**Chaetomium thermophilum CTHT_0000220 (T-complex protein 1 subunit beta)**

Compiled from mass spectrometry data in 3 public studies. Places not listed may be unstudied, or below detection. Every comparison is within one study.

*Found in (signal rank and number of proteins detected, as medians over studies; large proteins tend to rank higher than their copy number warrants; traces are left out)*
- mycelium | #99 of 3700 (1 study)
- cultured cells | #500 of 5000 (1 study)

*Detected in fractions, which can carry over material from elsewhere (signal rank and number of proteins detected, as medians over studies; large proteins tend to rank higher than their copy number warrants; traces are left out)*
- cultured cells, high-molecular-weight SEC fractions | #82 of 3000 (1 study)